**EXOC3L4, Exocyst complex component 3-like protein 4 in Homo sapiens**

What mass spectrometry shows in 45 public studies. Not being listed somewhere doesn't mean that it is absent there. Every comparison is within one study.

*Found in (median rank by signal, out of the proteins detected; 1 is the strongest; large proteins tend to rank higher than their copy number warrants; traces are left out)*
- cerebellar white matter  #150 of 890 (1 study)
- lateral ganglionic eminence  #180 of 770 (1 study)
- medial ganglionic eminence  #200 of 760 (1 study)
- cerebellar cortex  #220 of 790 (1 study)
- spinal cord  #230 of 820 (1 study)
- dorsal subventricular zone  #230 of 770 (1 study)
- subplate  #260 of 830 (1 study)
- germinal vesicle oocytes  #850 of 6000 (1 study)
- adrenal gland  #890 of 6300 (1 study)
- striatum  #380 of 840 (1 study)
- 2-cell embryo  #1100 of 6100 (1 study)
- occipital cortex  #1000 of 3800 (1 study)
- hepatocytes  #1200 of 3500 (7 studies, 1100 to 2200)
- ovary  #1000 of 2300 (1 study)
- placenta  #1100 of 2500 (1 study)
- parietal cortex  #1400 of 3700 (1 study)
- U251 cells  #1400 of 3600 (1 study)
- liver spheroids  #1900 of 5900 (1 study)
- temporal lobe  #1600 of 3800 (1 study)
- platelets  #1600 of 3500 (4 studies, 1300 to 2200)
- hepatocyte spheroids  #1700 of 3700 (1 study)
- NT2-D1 cells  #2100 of 4800 (1 study)
- liver  #2100 of 4800 (16 studies, middle half 1700 to 2500)
- anus  #1600 of 2600 (1 study)
- blood platelets  #2300 of 3700 (2 studies, 1800 to 2800)
- cerebellum  #2400 of 3900 (1 study)
- primary hepatocytes  #2900 of 5400 (2 studies, 2900 to 3000)
- peripheral blood mononuclear cells  #3600 of 6500 (2 studies, 3300 to 3900)
- occipital artery  #2900 of 4200 (1 study)
- Merkel cell carcinoma xenograft tumor (Homo sapiens with Mus musculus)  #5000 of 11000 (1 study)
- RKO cells  #4300 of 7400 (1 study)
- kidney tubulointerstitium  #4400 of 6800 (1 study)
- jejunal mucosa  #4500 of 6400 (1 study)
- HEK293 cells  #5100 of 8200 (1 study)
- MCF7 cells  #5100 of 8300 (1 study)
- HepG2 cells  #5000 of 7800 (1 study)
- A549 cells  #5200 of 8200 (1 study)
- HaCaT cells  #5400 of 8400 (1 study)
- lentoid bodies  #5900 of 8700 (1 study)

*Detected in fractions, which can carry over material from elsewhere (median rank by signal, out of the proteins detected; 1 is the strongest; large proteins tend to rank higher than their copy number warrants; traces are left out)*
- liver, low-speed pellet  #1100 of 3600 (1 study)

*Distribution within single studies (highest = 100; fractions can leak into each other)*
- hepatocytes 100, Kupffer cells 2

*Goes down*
- hepatocellular carcinoma tumor vs adjacent non-tumor tissue [liver tissue from patients with hepatocellular carcinoma]: 2.4× (n=124)
- hepatocellular carcinoma tumor vs adjacent non-tumorous liver [immune cell-depleted cell pellets (tumor, hepatocyte and stromal cells) from liver tissue of patients with hepatocellular carcinoma]: 3.6× (n=29)
- squamous cell carcinoma vs adenocarcinoma [early-stage non-small cell lung cancer tumours]: 1.3× (n=32)
- large cell carcinoma vs adenocarcinoma [early-stage non-small cell lung cancer tumours]: 1.4× (n=22)

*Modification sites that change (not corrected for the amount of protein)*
- S80 phosphorylation (Q17RC7): CRP-XL (10 µg/ml, 5 min) vs resting [washed blood platelets from healthy adult volunteers]: 1.8× higher (n=5)